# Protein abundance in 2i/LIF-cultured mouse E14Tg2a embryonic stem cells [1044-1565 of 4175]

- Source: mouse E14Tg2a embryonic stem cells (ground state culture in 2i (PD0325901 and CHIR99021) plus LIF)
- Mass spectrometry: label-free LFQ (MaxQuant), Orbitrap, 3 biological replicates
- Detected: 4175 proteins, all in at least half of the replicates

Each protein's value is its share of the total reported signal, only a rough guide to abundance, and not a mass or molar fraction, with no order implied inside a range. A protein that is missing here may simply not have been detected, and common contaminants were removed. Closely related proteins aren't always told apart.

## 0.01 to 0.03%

| gene | name |
| --- | --- |
| Abcf1 | ATP-binding cassette sub-family F member 1 |
| Acaa1a | 3-ketoacyl-CoA thiolase A, peroxisomal |
| Acads | Short-chain specific acyl-CoA dehydrogenase, mitochondrial |
| Acot7 | Cytosolic acyl coenzyme A thioester hydrolase |
| Acsf2 | Medium-chain acyl-CoA ligase ACSF2, mitochondrial |
| Acsl3 | Fatty acid CoA ligase Acsl3 |
| Adprh | ADP-ribosylhydrolase ARH1 |
| Adrm1 | Proteasomal ubiquitin receptor ADRM1 |
| Afdn | Afadin |
| Afg3l2 | Mitochondrial inner membrane m-AAA protease component AFG3L2 |
| Agk | Acylglycerol kinase, mitochondrial |
| Ahctf1 | Protein ELYS |
| Akap8 | A-kinase anchor protein 8 |
| Aldh1l1 | Cytosolic 10-formyltetrahydrofolate dehydrogenase |
| Ankrd17 | Ankyrin repeat domain-containing protein 17 |
| Ap3b1 | AP-3 complex subunit beta-1 |
| Arf5 | ADP-ribosylation factor 5 |
| Arhgap1 | Rho GTPase-activating protein 1 |
| Arid1a | AT-rich interactive domain-containing protein 1A |
| Arpc4 | Actin-related protein 2/3 complex subunit 4 |
| Ash2l | Set1/Ash2 histone methyltransferase complex subunit ASH2 |
| Aspscr1 | Tether containing UBX domain for GLUT4 |
| Atp1b1 | Sodium/potassium-transporting ATPase subunit beta-1 |
| Atp5me | ATP synthase F(0) complex subunit e, mitochondrial |
| Atp6v1h | V-type proton ATPase subunit H |
| Banf1 | Barrier-to-autointegration factor |
| Bcas2 | Pre-mRNA-splicing factor SPF27 |
| Bdh1 | D-beta-hydroxybutyrate dehydrogenase, mitochondrial |
| Bhmt | Betaine--homocysteine S-methyltransferase 1 |
| Brd2 | Bromodomain-containing protein 2 |
| Bysl | Bystin |
| Capza1 | F-actin-capping protein subunit alpha-1 |
| Carm1 | Histone-arginine methyltransferase CARM1 |
| Cbr1 | Carbonyl reductase [NADPH] 1 |
| Ccar1 | Cell division cycle and apoptosis regulator protein 1 |
| Cebpz | CCAAT/enhancer-binding protein zeta |
| Chordc1 | Cysteine and histidine-rich domain-containing protein 1 |
| Cit | Citron Rho-interacting kinase |
| Ckap2 | Cytoskeleton-associated protein 2 |
| Cops5 | COP9 signalosome complex subunit 5 |
| Coro1b | Coronin-1B |
| Cox6b1 | Cytochrome c oxidase subunit 6B1 |
| Cox6c | Cytochrome c oxidase subunit 6C |
| Csrp1 | Cysteine and glycine-rich protein 1 |
| Cstb | Cystatin-B |
| Cstf1 | Cleavage stimulation factor subunit 1 |
| Cstf3 | Cleavage stimulation factor subunit 3 |
| Ctcf | Transcriptional repressor CTCF |
| Cth | Cystathionine gamma-lyase |
| Cul3 | Cullin-3 |
| Cul5 | Cullin-5 |
| Cyp51a1 | Lanosterol 14-alpha demethylase |
| Dazap1 | DAZ-associated protein 1 |
| Dbnl | Drebrin-like protein |
| Dctn1 | Dynactin subunit 1 |
| Dctn2 | Dynactin subunit 2 |
| Ddx24 | ATP-dependent RNA helicase DDX24 |
| Ddx47 | Probable ATP-dependent RNA helicase DDX47 |
| Ddx54 | ATP-dependent RNA helicase DDX54 |
| Ddx56 | Probable ATP-dependent RNA helicase DDX56 |
| Dhfr | Dihydrofolate reductase |
| Dhrs1 | Dehydrogenase/reductase SDR family member 1 |
| Dnajb11 | DnaJ homolog subfamily B member 11 |
| Dnajc13 | DnaJ heat shock protein family (Hsp40) member C13 |
| Dnajc2 | DnaJ homolog subfamily C member 2 |
| Dnm2 | Dynamin-2 |
| Dync1i2 | Cytoplasmic dynein 1 intermediate chain 2 |
| Eif2b2 | Translation initiation factor eIF2B subunit beta |
| Eif2b4 | Translation initiation factor eIF2B subunit delta |
| Eif4a2 | Eukaryotic initiation factor 4A-II |
| Eif6 | Eukaryotic translation initiation factor 6 |
| Eloc | Elongin-C |
| Elp2 | Elongator complex protein 2 |
| Elp3 | Elongator complex protein 3 |
| Emg1 | Ribosomal RNA small subunit methyltransferase NEP1 |
| Erp44 | Endoplasmic reticulum resident protein 44 |
| Esrrb | Steroid hormone receptor ERR2 |
| Exosc10 | Exosome complex component 10 |
| Ezh2 | Histone-lysine N-methyltransferase EZH2 |
| Fam136a | Protein FAM136A |
| Fanci | Fanconi anemia group I protein homolog |
| Fbxo15 | F-box only protein 15 |
| Fermt2 | Fermitin family homolog 2 |
| Fkbp1a | Peptidyl-prolyl cis-trans isomerase FKBP1A |
| Fkbp9 | Peptidyl-prolyl cis-trans isomerase FKBP9 |
| Gabarapl2 | Gamma-aminobutyric acid receptor-associated protein-like 2 |
| Gatad2a | Transcriptional repressor p66 alpha |
| Gcat | 2-amino-3-ketobutyrate coenzyme A ligase, mitochondrial |
| Gcc2 | GRIP and coiled-coil domain-containing protein 2 |
| Gdi1 | Rab GDP dissociation inhibitor alpha |
| Gfpt1 | Glutamine--fructose-6-phosphate aminotransferase [isomerizing] 1 |
| Gfpt2 | Glutamine--fructose-6-phosphate aminotransferase [isomerizing] 2 |
| Gna11 | Guanine nucleotide-binding protein subunit alpha-11 |
| Gnl2 | Nucleolar GTP-binding protein 2 |
| Gnpnat1 | Glucosamine 6-phosphate N-acetyltransferase |
| Gps1 | COP9 signalosome complex subunit 1 |
| Gtf2e1 | General transcription factor IIE subunit 1 |
| Gtf2e2 | General transcription factor IIE subunit 2 |
| Gtf2i | General transcription factor II-I |
| Gtse1 | G2 and S phase-expressed protein 1 |
| Hadhb | Trifunctional enzyme subunit beta, mitochondrial |
| Hdac2 | Histone deacetylase 2 |
| Heatr3 | HEAT repeat-containing protein 3 |
| Hmbs | Porphobilinogen deaminase |
| Hmga1 | High mobility group protein HMG-I/HMG-Y |
| Hmmr | Hyaluronan mediated motility receptor |
| Hnrnpdl | Heterogeneous nuclear ribonucleoprotein D-like |
| Hnrnpll | Heterogeneous nuclear ribonucleoprotein L-like |
| Hnrnpr | Heterogeneous nuclear ribonucleoprotein Q |
| Hsd17b14 | L-fucose dehydrogenase |
| Idi1 | Isopentenyl-diphosphate Delta-isomerase 1 |
| Igf2r | Cation-independent mannose-6-phosphate receptor |
| Ik | Protein Red |
| Impa2 | Inositol monophosphatase 2 |
| Ints1 | Integrator complex subunit 1 |
| Ints3 | Integrator complex subunit 3 |
| Jade1 | Protein Jade-1 |
| Jpt1 | Jupiter microtubule associated homolog 1 |
| Jpt2 | Jupiter microtubule associated homolog 2 |
| Kdm1a | Lysine-specific histone demethylase 1A |
| Kdm5b | Lysine-specific demethylase 5B |
| Khdrbs1 | KH domain-containing, RNA-binding, signal transduction-associated protein 1 |
| Kif11 | Kinesin-like protein KIF11 |
| Kif13b | Kinesin family member 13B |
| Kif20a | Kinesin-like protein KIF20A |
| Kif2c | Kinesin-like protein KIF2C |
| Kpna6 | Importin subunit alpha-7 |
| Lactb2 | Endoribonuclease LACTB2 |
| Lamp1 | Lysosome-associated membrane glycoprotein 1 |
| Larp4 | La-related protein 4 |
| Las1l | Ribosomal biogenesis protein LAS1L |
| Lgals1 | Galectin-1 |
| Llgl2 | LLGL scribble cell polarity complex component 2 |
| Lman2 | Vesicular integral-membrane protein VIP36 |
| Lsm2 | U6 snRNA-associated Sm-like protein LSm2 |
| Lsm4 | U6 snRNA-associated Sm-like protein LSm4 |
| Lypla1 | Acyl-protein thioesterase 1 |
| M6pr | Cation-dependent mannose-6-phosphate receptor |
| Mak16 | Protein MAK16 homolog |
| Manf | Mesencephalic astrocyte-derived neurotrophic factor |
| Map1s | Microtubule-associated protein 1S |
| Map2k1 | Dual specificity mitogen-activated protein kinase kinase 1 |
| Marcksl1 | MARCKS-related protein |
| Mbd3 | Methyl-CpG-binding domain protein 3 |
| Mcmbp | Mini-chromosome maintenance complex-binding protein |
| Metap1 | Methionine aminopeptidase 1 |
| Mix23 | Protein MIX23 |
| Morf4l1 | Mortality factor 4-like protein 1 |
| Mrpl12 | Large ribosomal subunit protein bL12m |
| Mtx1 | Metaxin-1 |
| Myl12a | Myosin, light chain 12A, regulatory, non-sarcomeric |
| Myo1b | Unconventional myosin-Ib |
| Naa10 | N-alpha-acetyltransferase 10 |
| Nae1 | NEDD8-activating enzyme E1 regulatory subunit |
| Nans | N-acetylneuraminate-9-phosphate synthase |
| Ncaph | Condensin complex subunit 2 |
| Ncbp1 | Nuclear cap-binding protein subunit 1 |
| Ndufv1 | NADH dehydrogenase [ubiquinone] flavoprotein 1, mitochondrial |
| Nherf1 | Na(+)/H(+) exchange regulatory cofactor NHE-RF1 |
| Nhp2 | H/ACA ribonucleoprotein complex subunit 2 |
| Nisch | Nischarin |
| Nit2 | Omega-amidase NIT2 |
| Nle1 | Notchless protein homolog 1 |
| Nmral1 | NmrA-like family domain-containing protein 1 |
| Nol6 | Nucleolar protein 6 |
| Nomo1 | BOS complex subunit NOMO1 |
| Nop14 | Nucleolar protein 14 |
| Nop16 | Nucleolar protein 16 |
| Nrdc | Nardilysin |
| Nudcd2 | NudC domain-containing protein 2 |
| Nudcd3 | NudC domain-containing protein 3 |
| Nufip2 | FMR1-interacting protein NUFIP2 |
| Nup153 | Nuclear pore complex protein Nup153 |
| Nvl | Nuclear valosin-containing protein-like |
| Nxf1 | Nuclear RNA export factor 1 |
| Oxsr1 | Serine/threonine-protein kinase OSR1 |
| Pacsin2 | Protein kinase C and casein kinase substrate in neurons protein 2 |
| Pak1ip1 | p21-activated protein kinase-interacting protein 1 |
| Pdap1 | 28 kDa heat- and acid-stable phosphoprotein |
| Pdcd5 | Programmed cell death protein 5 |
| Pdxdc1 | Pyridoxal-dependent decarboxylase domain-containing protein 1 |
| Pgp | Glycerol-3-phosphate phosphatase |
| Picalm | Phosphatidylinositol-binding clathrin assembly protein |
| Pin1 | Peptidyl-prolyl cis-trans isomerase NIMA-interacting 1 |
| Pitpnb | Phosphatidylinositol transfer protein beta isoform |
| Plcb3 | 1-phosphatidylinositol 4,5-bisphosphate phosphodiesterase beta-3 |
| Plec | Plectin |
| Plk1 | Serine/threonine-protein kinase PLK1 |
| Pmpca | Mitochondrial-processing peptidase subunit alpha |
| Pnn | Pinin |
| Pno1 | RNA-binding protein PNO1 |
| Pnpt1 | Polyribonucleotide nucleotidyltransferase 1, mitochondrial |
| Poldip3 | Polymerase delta-interacting protein 3 |
| Polr2h | DNA-directed RNA polymerases I, II, and III subunit RPABC3 |
| Ppil1 | Peptidyl-prolyl cis-trans isomerase-like 1 |
| Ppm1a | Protein phosphatase 1A |
| Ppp2r1b | Serine/threonine-protein phosphatase 2A 65 kDa regulatory subunit A beta isoform |
| Ppp2r5d | Serine/threonine-protein phosphatase 2A 56 kDa regulatory subunit |
| Ppp5c | Serine/threonine-protein phosphatase 5 |
| Prune1 | Exopolyphosphatase PRUNE1 |
| Psmd5 | 26S proteasome non-ATPase regulatory subunit 5 |
| Psmg1 | Proteasome assembly chaperone 1 |
| Pspc1 | Paraspeckle component 1 |
| Ptcd3 | Small ribosomal subunit protein mS39 |
| Ptgr1 | Prostaglandin reductase 1 |
| Ptpn6 | Tyrosine-protein phosphatase non-receptor type 6 |
| Ptrh2 | Peptidyl-tRNA hydrolase 2, mitochondrial |
| Rab18 | Ras-related protein Rab-18 |
| Rae1 | mRNA export factor |
| Ranbp3 | Ran-binding protein 3 |
| Rap1b | Ras-related protein Rap-1b |
| Rbpj | Recombining binding protein suppressor of hairless |
| Rfc2 | Replication factor C subunit 2 |
| Rnmt | mRNA cap guanine-N(7) methyltransferase |
| Rnps1 | RNA-binding protein with serine-rich domain 1 |
| Rpa2 | Replication protein A 32 kDa subunit |
| Rpap1 | RNA polymerase II-associated protein 1 |
| Rpf2 | Ribosome production factor 2 homolog |
| Rpl22l1 | Ribosomal protein eL22-like 1 |
| Rpl7l1 | Large ribosomal subunit protein uL30-like 1 |
| Rrp1b | Ribosomal RNA processing protein 1 homolog B |
| Rrs1 | Ribosome biogenesis regulatory protein homolog |
| Sap18 | Histone deacetylase complex subunit SAP18 |
| Sar1a | Small COPII coat GTPase SAR1A |
| Sart1 | U4/U6.U5 tri-snRNP-associated protein 1 |
| Sbds | Ribosome maturation protein SBDS |
| Scd2 | Stearoyl-CoA desaturase 2 |
| Sec23a | Protein transport protein Sec23A |
| Senp3 | Sentrin-specific protease 3 |
| Septin1 | Septin-1 |
| Sf3a2 | Splicing factor 3A subunit 2 |
| Sgta | Small glutamine-rich tetratricopeptide repeat-containing protein alpha |
| Smchd1 | Structural maintenance of chromosomes flexible hinge domain-containing protein 1 |
| Snw1 | SNW domain-containing protein 1 |
| Snx3 | Sorting nexin-3 |
| Srp68 | Signal recognition particle subunit SRP68 |
| Srsf5 | Serine/arginine-rich splicing factor 5 |
| Ssbp1 | Single-stranded DNA-binding protein, mitochondrial |
| Stat3 | Signal transducer and activator of transcription 3 |
| Sucla2 | Succinate--CoA ligase [ADP-forming] subunit beta, mitochondrial |
| Supt6h | Transcription elongation factor SPT6 |
| Surf4 | Surfeit locus protein 4 |
| Tbca | Tubulin-specific chaperone A |
| Tbcb | Tubulin-folding cofactor B |
| Tbcd | Tubulin-specific chaperone D |
| Tfg | TFG protein |
| Thumpd3 | tRNA (guanine(6)-N(2))-methyltransferase THUMP3 |
| Tigar | Fructose-2,6-bisphosphatase TIGAR |
| Timm13 | Mitochondrial import inner membrane translocase subunit Tim13 |
| Timm44 | Mitochondrial import inner membrane translocase subunit TIM44 |
| Timm50 | Mitochondrial import inner membrane translocase subunit TIM50 |
| Tm9sf4 | Transmembrane 9 superfamily member 4 |
| Tnpo2 | Transportin-2 |
| Tomm22 | Mitochondrial import receptor subunit TOM22 homolog |
| Tpd52l2 | Tumor protein D54 |
| Tpm4 | Tropomyosin alpha-4 chain |
| Trim24 | Transcription intermediary factor 1-alpha |
| Tubb6 | Tubulin beta-6 chain |
| Twf1 | Twinfilin-1 |
| Txlna | Alpha-taxilin |
| Ube2d2 | Ubiquitin-conjugating enzyme E2 D2 |
| Ube2k | Ubiquitin-conjugating enzyme E2 K |
| Ube2o | (E3-independent) E2 ubiquitin-conjugating enzyme UBE2O |
| Ubr5 | E3 ubiquitin-protein ligase UBR5 |
| Uchl1 | Ubiquitin carboxyl-terminal hydrolase isozyme L1 |
| Uchl5 | Ubiquitin carboxyl-terminal hydrolase isozyme L5 |
| Uqcrb | Cytochrome b-c1 complex subunit 7 |
| Usp48 | Ubiquitin carboxyl-terminal hydrolase 48 |
| Utp14a | U3 small nucleolar RNA-associated protein 14 homolog A |
| Utp6 | U3 small nucleolar RNA-associated protein 6 homolog |
| Vasp | Vasodilator-stimulated phosphoprotein |
| Vat1 | Synaptic vesicle membrane protein VAT-1 homolog |
| Vbp1 | Prefoldin subunit 3 |
| Vps26a | Vacuolar protein sorting-associated protein 26A |
| Vps29 | Vacuolar protein sorting-associated protein 29 |
| Wbp11 | WW domain-binding protein 11 |
| Wdr12 | Ribosome biogenesis protein WDR12 |
| Wdr5 | WD repeat-containing protein 5 |
| Wdr75 | WD repeat-containing protein 75 |
| Xpo7 | Exportin-7 |
| Xpot | Exportin-T |
| Xrcc6 | X-ray repair cross-complementing protein 6 |
| Xrn2 | 5'-3' exoribonuclease 2 |
| Zc3h15 | Zinc finger CCCH domain-containing protein 15 |
| Zc3hav1 | Zinc finger CCCH-type antiviral protein 1 |
| Zng1 | Zinc-regulated GTPase metalloprotein activator 1 |
| Zpr1 | Zinc finger protein ZPR1 |

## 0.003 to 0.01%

| symbol | description |
| --- | --- |
| Acaa2 | 3-ketoacyl-CoA thiolase, mitochondrial |
| Acp1 | Low molecular weight phosphotyrosine protein phosphatase |
| Adi1 | Acireductone dioxygenase |
| Afg2a | ATPase family gene 2 protein homolog A |
| Ago2 | Protein argonaute-2 |
| Agps | Alkyldihydroxyacetonephosphate synthase, peroxisomal |
| Ak1 | Adenylate kinase isoenzyme 1 |
| Akap9 | A-kinase anchor protein 9 |
| Alg13 | UDP-N-acetylglucosamine transferase subunit ALG13 |
| Ankfy1 | Rabankyrin-5 |
| Anxa4 | Annexin A4 |
| Ap1m1 | AP-1 complex subunit mu-1 |
| Ap3d1 | AP-3 complex subunit delta-1 |
| Aqr | RNA helicase aquarius |
| Arf4 | ADP-ribosylation factor 4 |
| Arhgef2 | Rho guanine nucleotide exchange factor 2 |
| Atp5mf | ATP synthase F(0) complex subunit f, mitochondrial |
| Atp5mg | ATP synthase F(0) complex subunit g, mitochondrial |
| Atp5pf | ATP synthase peripheral stalk subunit F6, mitochondrial |
| Atp6v1c1 | V-type proton ATPase subunit C 1 |
| Atp6v1g1 | V-type proton ATPase subunit G 1 |
| Bcat2 | Branched-chain-amino-acid aminotransferase, mitochondrial |
| Blvrb | Flavin reductase (NADPH) |
| Capn1 | Calpain-1 catalytic subunit |
| Cbx1 | Chromobox protein homolog 1 |
| Ccdc43 | Coiled-coil domain-containing protein 43 |
| Ccs | Copper chaperone for superoxide dismutase |
| Cdc73 | Parafibromin |
| Cdh1 | Cadherin-1 |
| Cenpu | Centromere protein U |
| Clic1 | Chloride intracellular channel protein 1 |
| Clint1 | Clathrin interactor 1 |
| Cmpk1 | UMP-CMP kinase |
| Cnot9 | CCR4-NOT transcription complex subunit 9 |
| Cotl1 | Coactosin-like protein |
| Cox5b | Cytochrome c oxidase subunit 5B, mitochondrial |
| Cpox | Oxygen-dependent coproporphyrinogen-III oxidase, mitochondrial |
| Crkl | Crk-like protein |
| Crlf3 | Cytokine receptor-like factor 3 |
| Csnk2a2 | Casein kinase II subunit alpha' |
| Ctr9 | RNA polymerase-associated protein CTR9 homolog |
| Cyb5a | Cytochrome b5 |
| Cyrib | CYFIP-related Rac1 interactor B |
| Ddi2 | Protein DDI1 homolog 2 |
| Ddx10 | Probable ATP-dependent RNA helicase DDX10 |
| Ddx3y | ATP-dependent RNA helicase DDX3Y |
| Dera | Deoxyribose-phosphate aldolase |
| Dhcr7 | 7-dehydrocholesterol reductase |
| Dhx29 | ATP-dependent RNA helicase DHX29 |
| Dhx30 | ATP-dependent RNA helicase DHX30 |
| Dhx36 | ATP-dependent DNA/RNA helicase DHX36 |
| Dido1 | Death-inducer obliterator 1 |
| Dlgap5 | Disks large-associated protein 5 |
| Dlst | Dihydrolipoyllysine-residue succinyltransferase component of 2-oxoglutarate dehydrogenase complex, mitochondrial |
| Dnajb1 | DnaJ homolog subfamily B member 1 |
| Dnajb6 | DnaJ homolog subfamily B member 6 |
| Dnajc11 | DnaJ homolog subfamily C member 11 |
| Dnttip2 | Deoxynucleotidyltransferase terminal-interacting protein 2 |
| Dppa4 | Developmental pluripotency-associated protein 4 |
| Drg2 | Developmentally-regulated GTP-binding protein 2 |
| Emc8 | ER membrane protein complex subunit 8 |
| Emd | Emerin |
| Eml4 | Echinoderm microtubule-associated protein-like 4 |
| Eps15l1 | Epidermal growth factor receptor substrate 15-like 1 |
| Esd | S-formylglutathione hydrolase |
| Esf1 | ESF1 homolog |
| Exoc4 | Exocyst complex component 4 |
| Faf1 | FAS-associated factor 1 |
| Fdft1 | Squalene synthase |
| Fkbp8 | Peptidyl-prolyl cis-trans isomerase FKBP8 |
| Fnta | Protein farnesyltransferase/geranylgeranyltransferase type-1 subunit alpha |
| Frg1 | Protein FRG1 |
| Gabpa | GA-binding protein alpha chain |
| Gclm | Glutamate--cysteine ligase regulatory subunit |
| Gemin4 | Gem (Nuclear organelle) associated protein 4 |
| Gfus | GDP-L-fucose synthase |
| Gga2 | ADP-ribosylation factor-binding protein GGA2 |
| Gigyf2 | GRB10-interacting GYF protein 2 |
| Glyr1 | Cytokine-like nuclear factor N-PAC |
| Gng5 | Guanine nucleotide-binding protein G(I)/G(S)/G(O) subunit gamma-5 |
| Gnpda1 | Glucosamine-6-phosphate deaminase 1 |
| Grhpr | Glyoxylate reductase/hydroxypyruvate reductase |
| Gstm2 | Glutathione S-transferase Mu 2 |
| Gtf2f2 | General transcription factor IIF subunit 2 |
| Hdgfl2 | Hepatoma-derived growth factor-related protein 2 |
| Hmox1 | Heme oxygenase 1 |
| Hmox2 | Heme oxygenase 2 |
| Hnrnpul1 | Heterogeneous nuclear ribonucleoprotein U-like protein 1 |
| Hsd17b12 | Very-long-chain 3-oxoacyl-CoA reductase |
| Hsd17b4 | Peroxisomal multifunctional enzyme type 2 |
| Iars2 | Isoleucine--tRNA ligase, mitochondrial |
| Igf2bp2 | Insulin-like growth factor 2 mRNA-binding protein 2 |
| Impdh1 | Inosine-5'-monophosphate dehydrogenase 1 |
| Incenp | Inner centromere protein |
| Ipo11 | Importin-11 |
| Kat6b | Histone acetyltransferase KAT6B |
| Kif23 | Kinesin-like protein KIF23 |
| Kif2a | Kinesin-like protein KIF2A |
| Kif4 | Chromosome-associated kinesin KIF4 |
| Kpna3 | Importin subunit alpha-4 |
| Larp7 | La-related protein 7 |
| Lig3 | DNA ligase 3 |
| Lire1 | LINE-1 retrotransposable element ORF1 protein |
| Lman1 | Protein ERGIC-53 |
| Lrrc40 | Leucine-rich repeat-containing protein 40 |
| Lss | Lanosterol synthase |
| Ltn1 | E3 ubiquitin-protein ligase listerin |
| Luc7l | Putative RNA-binding protein Luc7-like 1 |
| Map1b | Microtubule-associated protein 1B |
| Mdc1 | Mediator of DNA damage checkpoint protein 1 |
| Mlec | Malectin |
| Mms19 | MMS19 nucleotide excision repair protein homolog |
| Mphosph10 | U3 small nucleolar ribonucleoprotein protein MPP10 |
| Mri1 | Methylthioribose-1-phosphate isomerase |
| Mtatp8 | ATP synthase F(0) complex subunit 8 |
| Mtdh | Protein LYRIC |
| Mvd | Diphosphomevalonate decarboxylase |
| Myg1 | MYG1 exonuclease |
| Ndufa9 | NADH dehydrogenase [ubiquinone] 1 alpha subcomplex subunit 9, mitochondrial |
| Ndufs2 | NADH dehydrogenase [ubiquinone] iron-sulfur protein 2, mitochondrial |
| Ndufs3 | NADH dehydrogenase [ubiquinone] iron-sulfur protein 3, mitochondrial |
| Nes | Nestin |
| Nifk | MKI67 FHA domain-interacting nucleolar phosphoprotein |
| Nmd3 | 60S ribosomal export protein NMD3 |
| Nmt2 | Glycylpeptide N-tetradecanoyltransferase 2 |
| Noc2l | Nucleolar complex protein 2 homolog |
| Nol11 | Nucleolar protein 11 |
| Nop53 | Ribosome biogenesis protein NOP53 |
| Npc2 | NPC intracellular cholesterol transporter 2 |
| Nucks1 | Nuclear ubiquitous casein and cyclin-dependent kinase substrate 1 |
| Nudt16l1 | Tudor-interacting repair regulator protein |
| Nup188 | Nucleoporin NUP188 |
| Nup54 | Nuclear pore complex protein Nup54 |
| Ogdhl | 2-oxoglutarate dehydrogenase-like, mitochondrial |
| Opa1 | Dynamin-like GTPase OPA1, mitochondrial |
| Ostf1 | Osteoclast-stimulating factor 1 |
| Otud4 | OTU domain-containing protein 4 |
| Pald1 | Paladin |
| Papola | Poly(A) polymerase alpha |
| Pcnp | PEST proteolytic signal-containing nuclear protein |
| Pcnt | Pericentrin |
| Pds5b | Sister chromatid cohesion protein PDS5 homolog B |
| Pfdn1 | Prefoldin subunit 1 |
| Pfdn5 | Prefoldin subunit 5 |
| Pfdn6 | Prefoldin subunit 6 |
| Pgm3 | Phosphoacetylglucosamine mutase |
| Phf5a | PHD finger-like domain-containing protein 5A |
| Pipox | Peroxisomal sarcosine oxidase |
| Plpbp | Pyridoxal phosphate homeostasis protein |
| Pls3 | Plastin-3 |
| Pola1 | DNA polymerase alpha catalytic subunit |
| Pold2 | DNA polymerase delta subunit 2 |
| Pole | DNA polymerase epsilon catalytic subunit A |
| Polr1b | DNA-directed RNA polymerase I subunit RPA2 |
| Pop1 | Processing of 1, ribonuclease P/MRP family, (S. cerevisiae) |
| Pou5f1 | POU domain, class 5, transcription factor 1 |
| Ppan | Suppressor of SWI4 1 homolog |
| Ppp1cb | Serine/threonine-protein phosphatase PP1-beta catalytic subunit |
| Ppp6c | Serine/threonine-protein phosphatase 6 catalytic subunit |
| Prdx3 | Thioredoxin-dependent peroxide reductase, mitochondrial |
| Prkar1a | cAMP-dependent protein kinase type I-alpha regulatory subunit |
| Pum1 | Pumilio homolog 1 |
| Pwp1 | Periodic tryptophan protein 1 homolog |
| Pwp2 | Periodic tryptophan protein 2 homolog |
| Rab2a | Ras-related protein Rab-2A |
| Rab8a | Ras-related protein Rab-8A |
| Rad50 | DNA repair protein RAD50 |
| Ralb | Ras-related protein Ral-B |
| Raver1 | Ribonucleoprotein PTB-binding 1 |
| Rbm17 | Splicing factor 45 |
| Rbm19 | Probable RNA-binding protein 19 |
| Resf1 | Retroelement silencing factor 1 |
| Rfc1 | Replication factor C subunit 1 |
| Rpa3 | Replication protein A 14 kDa subunit |
| Rps4l | 40S ribosomal protein S4 |
| Rrp1 | Ribosomal RNA processing protein 1 homolog A |
| Sdad1 | Protein SDA1 homolog |
| Sec24c | SEC24 homolog C, COPII coat complex component |
| Serpinb6 | Serpin B6 |
| Sf3b6 | Splicing factor 3B subunit 6 |
| Sfr1 | Swi5-dependent recombination DNA repair protein 1 homolog |
| Sh3gl1 | Endophilin-A2 |
| Slc16a1 | Monocarboxylate transporter 1 |
| Slc25a20 | Mitochondrial carnitine/acylcarnitine carrier protein |
| Slc2a1 | Solute carrier family 2, facilitated glucose transporter member 1 |
| Slirp | SRA stem-loop-interacting RNA-binding protein, mitochondrial |
| Smarcd1 | SWI/SNF-related matrix-associated actin-dependent regulator of chromatin subfamily D member 1 |
| Smtnl2 | Smoothelin-like protein 2 |
| Snrpb2 | U2 small nuclear ribonucleoprotein B'' |
| Snrpc | U1 small nuclear ribonucleoprotein C |
| Srp54 | Signal recognition particle subunit SRP54 |
| Srprb | Signal recognition particle receptor subunit beta |
| Srrm1 | Serine/arginine repetitive matrix protein 1 |
| Srsf10 | Serine/arginine-rich splicing factor 10 |
| Srsf4 | Serine/arginine-rich splicing factor 4 |
| Stxbp2 | Syntaxin-binding protein 2 |
| Sumo1 | Small ubiquitin-related modifier 1 |
| Tial1 | Nucleolysin TIAR |
| Timeless | Protein timeless homolog |
| Tjp1 | Tight junction protein 1 |
| Tm9sf2 | Transmembrane 9 superfamily member 2 |
| Tmed10 | Transmembrane emp24 domain-containing protein 10 |
| Tmem43 | Transmembrane protein 43 |
| Tp53bp1 | TP53-binding protein 1 |
| Tpx2 | Targeting protein for Xklp2 |
| Trim71 | E3 ubiquitin-protein ligase TRIM71 |
| Tsfm | Elongation factor Ts, mitochondrial |
| Tuba4a | Tubulin alpha-4A chain |
| Ubqln1 | Ubiquilin-1 |
| Ubxn7 | UBX domain-containing protein 7 |
| Uck2 | Uridine-cytidine kinase 2 |
| Ufd1 | Ubiquitin recognition factor in ER-associated degradation protein 1 |
| Ugdh | UDP-glucose 6-dehydrogenase |
| Urb1 | Nucleolar pre-ribosomal-associated protein 1 |
| Urb2 | URB2 ribosome biogenesis 2 homolog (S. cerevisiae) |
| Usp4 | Ubiquitin carboxyl-terminal hydrolase 4 |
| Utp15 | U3 small nucleolar RNA-associated protein 15 homolog |
| Utp4 | U3 small nucleolar RNA-associated protein 4 homolog |
| Vac14 | Protein VAC14 homolog |
| Vps25 | Vacuolar protein-sorting-associated protein 25 |
| Vps4b | Vacuolar protein sorting-associated protein 4B |
| Vrk1 | Serine/threonine-protein kinase VRK1 |
| Vta1 | Vacuolar protein sorting-associated protein VTA1 homolog |
| Wapl | Wings apart-like protein homolog |
| Wdhd1 | WD repeat and HMG-box DNA-binding protein 1 |
| Wdr46 | WD repeat-containing protein 46 |
| Wdr82 | WD repeat-containing protein 82 |
| Xab2 | Pre-mRNA-splicing factor SYF1 |
| Yes1 | Tyrosine-protein kinase Yes |
| Ythdf2 | YTH domain-containing family protein 2 |
| Zc3hc1 | Zinc finger C3HC-type protein 1 |
| Zfp273 | Zinc finger protein 271 |
| Znf207 | BUB3-interacting and GLEBS motif-containing protein ZNF207 |
| Znf622 | Cytoplasmic 60S subunit biogenesis factor ZNF622 |
| Zw10 | Centromere/kinetochore protein zw10 homolog |